**SSB Lupus La protein-like protein, Equus caballus [A0A3Q2LRH9]**

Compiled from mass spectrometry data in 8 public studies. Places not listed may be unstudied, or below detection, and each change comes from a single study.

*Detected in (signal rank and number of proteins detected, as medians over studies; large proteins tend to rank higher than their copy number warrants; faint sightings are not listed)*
yolk sac fluid: rank 240 of 660 (1 study)
myofibroblasts: rank 550 of 3200 (1 study)
superficial digital flexor tendon: rank 750 of 4600 (1 study)
common digital extensor tendon: rank 700 of 3800 (1 study)
endometrium: rank 540 of 2000 (1 study)
deep digital flexor tendon: rank 880 of 3900 (1 study)
right ventricle: rank 1500 of 4600 (1 study)
right atrium: rank 1600 of 3900 (2 studies, 1500 to 1800)
articular cartilage: rank 1400 of 3000 (1 study)
left ventricle: rank 1700 of 3600 (2 studies, 1600 to 1800)
left atrium: rank 1600 of 3100 (3 studies, 1100 to 1800)